ACTR3 (Actin-related protein 3) in Bos taurus [P61157]

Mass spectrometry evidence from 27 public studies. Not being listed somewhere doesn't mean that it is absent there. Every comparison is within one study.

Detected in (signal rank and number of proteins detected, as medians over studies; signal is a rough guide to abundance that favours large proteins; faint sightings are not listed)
- granulosa cells: rank 200 of 4100 (1 study)
- myoblasts: rank 230 of 4800 (1 study)
- endometrial epithelial cells: rank 160 of 1700 (1 study)
- milk somatic cells: rank 160 of 1500 (1 study)
- arcuate nucleus: rank 270 of 4300 (1 study)
- submandibular gland: rank 230 of 3100 (1 study)
- corpus luteum: rank 190 of 1700 (1 study)
- rumen epithelium: rank 270 of 3000 (1 study)
- liver: rank 160 of 720 (1 study)
- MDBK cells: rank 350 of 3100 (1 study)
- MDBK cells (Bos taurus with Caprine alphaherpesvirus 1): rank 360 of 3100 (1 study)
- anterior pituitary: rank 410 of 3800 (1 study)
- kidney: rank 550 of 5200 (1 study)
- testis: rank 600 of 4400 (1 study)
- oocytes: rank 260 of 700 (2 studies, 190 to 320)
- 8-12 cell embryo: rank 440 of 1600 (1 study)
- 4-6 cell embryo: rank 550 of 1600 (1 study)
- embryo: rank 580 of 1700 (1 study)
- blastocyst: rank 670 of 2200 (2 studies, 530 to 810)
- cerebral cortex: rank 510 of 1200 (1 study)
- cumulus cells: rank 890 of 2100 (1 study)
- vitreous humor: rank 730 of 1200 (1 study)

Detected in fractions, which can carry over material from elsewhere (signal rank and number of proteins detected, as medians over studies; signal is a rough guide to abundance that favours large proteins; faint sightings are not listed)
- BL20 cells, extracellular vesicles (Bos taurus with Theileria annulata): rank 190 of 810 (1 study)
- lens cortex, insoluble fraction: rank 270 of 1200 (1 study)
- vitreous humor, extracellular vesicles: rank 260 of 970 (1 study)
- uterine fluid, extracellular vesicles: rank 410 of 1600 (2 studies, 310 to 510)
- ovarian medulla, decellularized extracellular matrix: rank 510 of 2200 (1 study)
- heart, mitochondria: rank 970 of 3500 (1 study)

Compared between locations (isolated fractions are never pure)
- Bos taurus decellularized extracellular matrix | ovarian cortex vs ovarian medulla | 1.9-fold lower (n=10)